Danio rerio porb, NADPH--cytochrome P450 reductase

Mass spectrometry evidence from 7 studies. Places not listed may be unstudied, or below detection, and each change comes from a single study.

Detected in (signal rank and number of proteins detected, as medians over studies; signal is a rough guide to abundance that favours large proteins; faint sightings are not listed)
- gastrointestinal tract  #430 of 1700 (1 study)
- liver  #310 of 700 (1 study)
- PAC2 cells  #1100 of 6400 (1 study)
- embryo  #1600 of 3800 (1 study)
- atrium  #1900 of 5300 (1 study)
- larval trunk  #2000 of 5700 (1 study)
- sperm  #1900 of 4700 (1 study)
- ventricle  #2400 of 5000 (1 study)